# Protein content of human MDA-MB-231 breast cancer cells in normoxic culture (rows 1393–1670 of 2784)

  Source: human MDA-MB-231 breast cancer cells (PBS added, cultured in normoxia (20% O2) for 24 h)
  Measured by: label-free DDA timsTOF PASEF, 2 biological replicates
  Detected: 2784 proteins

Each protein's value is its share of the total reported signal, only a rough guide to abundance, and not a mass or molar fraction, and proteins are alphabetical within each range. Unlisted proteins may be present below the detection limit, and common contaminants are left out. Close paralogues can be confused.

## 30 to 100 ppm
  ABCB7 (Iron-sulfur clusters transporter ABCB7, mitochondrial)
  ACOT13 (Acyl-coenzyme A thioesterase 13)
  ACOT7 (Cytosolic acyl coenzyme A thioester hydrolase)
  ADRM1 (Proteasomal ubiquitin receptor ADRM1)
  AHCTF1 (Protein ELYS)
  ALG8 (Dolichyl pyrophosphate Glc1Man9GlcNAc2 alpha-1,3-glucosyltransferase)
  AMPD2 (AMP deaminase 2)
  ANXA7 (Annexin A7)
  AP1G1 (AP-1 complex subunit gamma-1)
  APOO (MICOS complex subunit MIC26)
  ARL6IP1 (ADP-ribosylation factor-like protein 6-interacting protein 1)
  ARRB1 (Beta-arrestin-1)
  ATP6V1B2 (V-type proton ATPase subunit B, brain isoform)
  AXL (Tyrosine-protein kinase receptor UFO)
  BAG3 (BAG family molecular chaperone regulator 3)
  BAZ1A (Bromodomain adjacent to zinc finger domain protein 1A)
  BAZ1B (Tyrosine-protein kinase BAZ1B)
  BCS1L (Mitochondrial chaperone BCS1)
  BMS1 (Ribosome biogenesis protein BMS1 homolog)
  CBX1 (Chromobox protein homolog 1)
  CD320 (CD320 antigen)
  CFAP20 (Cilia- and flagella-associated protein 20)
  CLPTM1 (Putative lipid scramblase CLPTM1)
  COPE (Coatomer subunit epsilon)
  COPS2 (COP9 signalosome complex subunit 2)
  CPT1A (Carnitine O-palmitoyltransferase 1, liver isoform)
  CSTF1 (Cleavage stimulation factor subunit 1)
  CSTF2 (Cleavage stimulation factor subunit 2)
  CTBP2 (C-terminal-binding protein 2)
  CYB5A (Cytochrome b5)
  DAP (Death-associated protein 1)
  DAZAP1 (DAZ-associated protein 1)
  DCAF13 (DDB1- and CUL4-associated factor 13)
  DCTN2 (Dynactin subunit 2)
  DDRGK1 (DDRGK domain-containing protein 1)
  DDX18 (ATP-dependent RNA helicase DDX18)
  DDX19A/DDX19B (ATP-dependent RNA helicase DDX19A)
  DDX20 (Probable ATP-dependent RNA helicase DDX20)
  DECR1 (2,4-dienoyl-CoA reductase [(3E)-enoyl-CoA-producing], mitochondrial)
  DFFA (DNA fragmentation factor subunit alpha)
  DIMT1 (Dimethyladenosine transferase)
  DNAJC19 (Mitochondrial import inner membrane translocase subunit TIM14)
  DNM2 (Dynamin-2)
  DNPH1 (5-hydroxymethyl-dUMP N-hydrolase)
  DOCK1 (Dedicator of cytokinesis protein 1)
  DYNC1LI2 (Cytoplasmic dynein 1 light intermediate chain 2)
  ECPAS (Proteasome adapter and scaffold protein ECM29)
  EEF1E1 (Eukaryotic translation elongation factor 1 epsilon-1)
  EFHD2 (EF-hand domain-containing protein D2)
  EIF1/EIF1B (Eukaryotic translation initiation factor 1)
  EIF2B4 (Translation initiation factor eIF2B subunit delta)
  EIF4A2 (Eukaryotic initiation factor 4A-II)
  EMC2 (ER membrane protein complex subunit 2)
  EMC3 (ER membrane protein complex subunit 3)
  EMC8 (ER membrane protein complex subunit 8)
  ENO2 (Gamma-enolase)
  ERGIC1 (Endoplasmic reticulum-Golgi intermediate compartment protein 1)
  ETFB (Electron transfer flavoprotein subunit beta)
  EXOSC5 (Exosome complex component RRP46)
  EXOSC8 (Exosome complex component RRP43)
  EXOSC9 (Exosome complex component RRP45)
  FAM98A (Protein FAM98A)
  FBXO22 (F-box only protein 22)
  FERMT3 (Fermitin family homolog 3)
  FUT8 (Alpha-(1,6)-fucosyltransferase)
  FXN (Frataxin, mitochondrial)
  FXR2 (RNA-binding protein FXR2)
  GLIPR1 (Glioma pathogenesis-related protein 1)
  GNS (N-acetylglucosamine-6-sulfatase)
  GPAT3 (Glycerol-3-phosphate acyltransferase 3)
  GPRC5A (Retinoic acid-induced protein 3)
  GRN (Progranulin)
  GSTZ1 (Maleylacetoacetate isomerase)
  HADH (Hydroxyacyl-coenzyme A dehydrogenase, mitochondrial)
  HDAC2 (Histone deacetylase 2)
  HGS (Hepatocyte growth factor-regulated tyrosine kinase substrate)
  HLA-B (HLA class I histocompatibility antigen, B alpha chain)
  HSDL1 (Inactive hydroxysteroid dehydrogenase-like protein 1)
  HUWE1 (E3 ubiquitin-protein ligase HUWE1)
  IGF2BP3 (Insulin-like growth factor 2 mRNA-binding protein 3)
  IGFBP4 (Insulin-like growth factor-binding protein 4)
  INA/NEFM/NEFL (Alpha-internexin)
  IPO7 (Importin-7)
  JAGN1 (Protein jagunal homolog 1)
  LAMP2 (Lysosome-associated membrane glycoprotein 2)
  LIN7C (Protein lin-7 homolog C)
  LONP1 (Lon protease homolog, mitochondrial)
  LSM8 (U6 snRNA-associated Sm-like protein LSm8)
  MAPK1 (Mitogen-activated protein kinase 1)
  MCMBP (Mini-chromosome maintenance complex-binding protein)
  MCTS1 (Malignant T-cell-amplified sequence 1)
  MCU (Calcium uniporter protein, mitochondrial)
  MEMO1 (Protein MEMO1)
  MGST2 (Microsomal glutathione S-transferase 2)
  MMP14 (Matrix metalloproteinase-14)
  MRPL2 (Large ribosomal subunit protein uL2m)
  MRPL21 (Large ribosomal subunit protein bL21m)
  MRPL22 (Large ribosomal subunit protein uL22m)
  MRPL27 (Large ribosomal subunit protein bL27m)
  MRPL38 (Large ribosomal subunit protein mL38)
  MRPL53 (Large ribosomal subunit protein mL53)
  MRPS28 (Small ribosomal subunit protein bS1m)
  MSH2 (DNA mismatch repair protein Msh2)
  MSH6 (DNA mismatch repair protein Msh6)
  NAA10 (N-alpha-acetyltransferase 10)
  NAXE (NAD(P)H-hydrate epimerase)
  NDUFA6 (NADH dehydrogenase [ubiquinone] 1 alpha subcomplex subunit 6)
  NDUFA9 (NADH dehydrogenase [ubiquinone] 1 alpha subcomplex subunit 9, mitochondrial)
  NDUFAF2 (NADH dehydrogenase [ubiquinone] 1 alpha subcomplex assembly factor 2)
  NDUFB10 (NADH dehydrogenase [ubiquinone] 1 beta subcomplex subunit 10)
  NDUFB5 (NADH dehydrogenase [ubiquinone] 1 beta subcomplex subunit 5, mitochondrial)
  NDUFB9 (NADH dehydrogenase [ubiquinone] 1 beta subcomplex subunit 9)
  NIFK (MKI67 FHA domain-interacting nucleolar phosphoprotein)
  NIT1 (Deaminated glutathione amidase)
  NOL10 (Nucleolar protein 10)
  NPC1 (NPC intracellular cholesterol transporter 1)
  NPC2 (NPC intracellular cholesterol transporter 2)
  NPM3 (Nucleoplasmin-3)
  NSDHL (Sterol-4-alpha-carboxylate 3-dehydrogenase, decarboxylating)
  NUDT21 (Cleavage and polyadenylation specificity factor subunit 5)
  NUP107 (Nuclear pore complex protein Nup107)
  NUP188 (Nucleoporin NUP188)
  NUP205 (Nuclear pore complex protein Nup205)
  NXF1 (Nuclear RNA export factor 1)
  OCC1 (Overexpressed in colon carcinoma 1 protein)
  ODR4 (Protein odr-4 homolog)
  OSBPL8 (Oxysterol-binding protein-related protein 8)
  OXSR1 (Serine/threonine-protein kinase OSR1)
  PAF1 (RNA polymerase II-associated factor 1 homolog)
  PDPR (Pyruvate dehydrogenase phosphatase regulatory subunit, mitochondrial)
  PIGS (GPI-anchor transamidase component PIGS)
  PIGT (GPI-anchor transamidase component PIGT)
  PITPNB (Phosphatidylinositol transfer protein beta isoform)
  PITRM1 (Presequence protease, mitochondrial)
  PLAUR (Urokinase plasminogen activator surface receptor)
  PLIN3 (Perilipin-3)
  PLOD2 (Procollagen-lysine,2-oxoglutarate 5-dioxygenase 2)
  PLOD3 (Multifunctional procollagen lysine hydroxylase and glycosyltransferase LH3)
  PPP1CC (Serine/threonine-protein phosphatase PP1-gamma catalytic subunit)
  PRPF40A (Pre-mRNA-processing factor 40 homolog A)
  PSIP1 (PC4 and SFRS1-interacting protein)
  PSMD8 (26S proteasome non-ATPase regulatory subunit 8)
  PSMD9 (26S proteasome non-ATPase regulatory subunit 9)
  PSME2 (Proteasome activator complex subunit 2)
  PSMG1 (Proteasome assembly chaperone 1)
  PTPRG (Receptor-type tyrosine-protein phosphatase gamma)
  PURA (Transcriptional activator protein Pur-alpha)
  RAB32 (Ras-related protein Rab-32)
  RAB39A (Ras-related protein Rab-39A)
  RAB8A (Ras-related protein Rab-8A)
  RAD21 (Double-strand-break repair protein rad21 homolog)
  RAE1 (mRNA export factor RAE1)
  RAP2B (Ras-related protein Rap-2b)
  RER1 (Protein RER1)
  REXO2 (Oligoribonuclease, mitochondrial)
  RIDA (2-iminobutanoate/2-iminopropanoate deaminase)
  RPF1 (Ribosome production factor 1)
  RPRD1B (Regulation of nuclear pre-mRNA domain-containing protein 1B)
  RRP15 (RRP15-like protein)
  S100A16 (Protein S100-A16)
  SAP18 (Histone deacetylase complex subunit SAP18)
  SBDS (Ribosome maturation protein SBDS)
  SEC62 (Translocation protein SEC62)
  SEPTIN11 (Septin-11)
  SLC25A1 (Tricarboxylate transport protein, mitochondrial)
  SLC27A4 (Long-chain fatty acid transport protein 4)
  SLC35E1 (Solute carrier family 35 member E1)
  SMCHD1 (Structural maintenance of chromosomes flexible hinge domain-containing protein 1)
  SNRPA (U1 small nuclear ribonucleoprotein A)
  SNRPE (Small nuclear ribonucleoprotein E)
  SOAT1 (Sterol O-acyltransferase 1)
  SON (Protein SON)
  SPOUT1 (28S rRNA (uridine-N(3))-methyltransferase)
  SRC (Proto-oncogene tyrosine-protein kinase Src)
  SRP72 (Signal recognition particle subunit SRP72)
  SSR3 (Translocon-associated protein subunit gamma)
  STAT1 (Signal transducer and activator of transcription 1-alpha/beta)
  STK24/STK26 (Serine/threonine-protein kinase 24)
  STUB1 (E3 ubiquitin-protein ligase CHIP)
  STX7 (Syntaxin-7)
  SUGT1 (Protein SGT1 homolog)
  SYNJ2BP (Synaptojanin-2-binding protein)
  TAOK3 (Serine/threonine-protein kinase TAO3)
  TAX1BP3 (Tax1-binding protein 3)
  TCERG1 (Transcription elongation regulator 1)
  THOC3 (THO complex subunit 3)
  TIAL1/TIA1 (Nucleolysin TIAR)
  TMCO1 (Calcium load-activated calcium channel)
  TMEM205 (Transmembrane protein 205)
  TMEM70 (Transmembrane protein 70, mitochondrial)
  TMX2 (Thioredoxin-related transmembrane protein 2)
  U2AF1 (Splicing factor U2AF 35 kDa subunit)
  UBA3 (NEDD8-activating enzyme E1 catalytic subunit)
  UBAP2L (Ubiquitin-associated protein 2-like)
  UBL5 (Ubiquitin-like protein 5)
  UBTF (Nucleolar transcription factor 1)
  UQCR10 (Cytochrome b-c1 complex subunit 9)
  UROD (Uroporphyrinogen decarboxylase)
  USP10 (Ubiquitin carboxyl-terminal hydrolase 10)
  USP14 (Ubiquitin carboxyl-terminal hydrolase 14)
  WDR43 (WD repeat-containing protein 43)
  XPO1 (Exportin-1)
  YY1 (Transcriptional repressor protein YY1)
  ZBED4 (Zinc finger BED domain-containing protein 4)
  ZC3H14 (Zinc finger CCCH domain-containing protein 14)
  ZC3HAV1 (Zinc finger CCCH-type antiviral protein 1)
  ZYX (Zyxin)

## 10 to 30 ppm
  AASDHPPT (L-aminoadipate-semialdehyde dehydrogenase-phosphopantetheinyl transferase)
  ADPRS (ADP-ribosylhydrolase ARH3)
  API5 (Apoptosis inhibitor 5)
  ATP13A1 (Endoplasmic reticulum transmembrane helix translocase)
  BCCIP (BRCA2 and CDKN1A-interacting protein)
  BROX (BRO1 domain-containing protein BROX)
  CARM1 (Histone-arginine methyltransferase CARM1)
  CBFB (Core-binding factor subunit beta)
  CIAO1 (Probable cytosolic iron-sulfur protein assembly protein CIAO1)
  CISD1 (CDGSH iron-sulfur domain-containing protein 1)
  CLPB (Mitochondrial disaggregase)
  CNPY2 (Protein canopy homolog 2)
  COX20 (Cytochrome c oxidase assembly protein COX20, mitochondrial)
  CPSF3 (Cleavage and polyadenylation specificity factor subunit 3)
  CPSF6 (Cleavage and polyadenylation specificity factor subunit 6)
  CRNKL1 (Crooked neck-like protein 1)
  DARS2 (Aspartate--tRNA ligase, mitochondrial)
  DCK (Deoxycytidine kinase)
  DCTPP1 (dCTP pyrophosphatase 1)
  DDX56 (Probable ATP-dependent RNA helicase DDX56)
  DNAJC5 (DnaJ homolog subfamily C member 5)
  EMC6 (ER membrane protein complex subunit 6)
  ERG28 (Ergosterol biosynthetic protein 28 homolog)
  FHL1 (Four and a half LIM domains protein 1)
  FKBP11 (Peptidyl-prolyl cis-trans isomerase FKBP11)
  GADD45GIP1 (Large ribosomal subunit protein mL64)
  GALM (Galactose mutarotase)
  GLRX3 (Glutaredoxin-3)
  GLS (Glutaminase kidney isoform, mitochondrial)
  GOSR1 (Golgi SNAP receptor complex member 1)
  GPAA1 (GPI-anchor transamidase component GPAA1)
  IDE (Insulin-degrading enzyme)
  LRRC8A (Volume-regulated anion channel subunit LRRC8A)
  MPRIP (Myosin phosphatase Rho-interacting protein)
  MPST (3-mercaptopyruvate sulfurtransferase)
  MRPL20 (Large ribosomal subunit protein bL20m)
  MRPL23 (Large ribosomal subunit protein uL23m)
  MRPL28 (Large ribosomal subunit protein bL28m)
  MRPL47 (Large ribosomal subunit protein uL29m)
  MT-ND4 (NADH-ubiquinone oxidoreductase chain 4)
  MTX1 (Metaxin-1)
  NAPA (Alpha-soluble NSF attachment protein)
  NCAPG (Condensin complex subunit 3)
  NDUFB8 (NADH dehydrogenase [ubiquinone] 1 beta subcomplex subunit 8, mitochondrial)
  NENF (Neudesin)
  PHGDH (D-3-phosphoglycerate dehydrogenase)
  PITHD1 (PITH domain-containing protein 1)
  PNPO (Pyridoxine-5'-phosphate oxidase)
  PNPT1 (Polyribonucleotide nucleotidyltransferase 1, mitochondrial)
  PRCP (Lysosomal Pro-X carboxypeptidase)
  PTDSS1 (Phosphatidylserine synthase 1)
  PUM3 (Pumilio homolog 3)
  RACGAP1 (Rac GTPase-activating protein 1)
  RALB (Ras-related protein Ral-B)
  RFC3 (Replication factor C subunit 3)
  RPIA (Ribose-5-phosphate isomerase)
  RRM1 (Ribonucleoside-diphosphate reductase large subunit)
  SDAD1 (Protein SDA1 homolog)
  SEC23B (Protein transport protein Sec23B)
  SKP1 (S-phase kinase-associated protein 1)
  SRP19 (Signal recognition particle 19 kDa protein)
  SRRT (Serrate RNA effector molecule homolog)
  SSU72 (RNA polymerase II subunit A C-terminal domain phosphatase SSU72)
  THYN1 (Thymocyte nuclear protein 1)
  TIMM8B (Mitochondrial import inner membrane translocase subunit Tim8 B)
  TSNAX (Translin-associated protein X)
  TTC38 (Tetratricopeptide repeat protein 38)
  TUBG1/TUBG2 (Tubulin gamma-1 chain)
  UFL1 (E3 UFM1-protein ligase 1)
  VPS4A (Vacuolar protein sorting-associated protein 4A)
  ZNF207 (BUB3-interacting and GLEBS motif-containing protein ZNF207)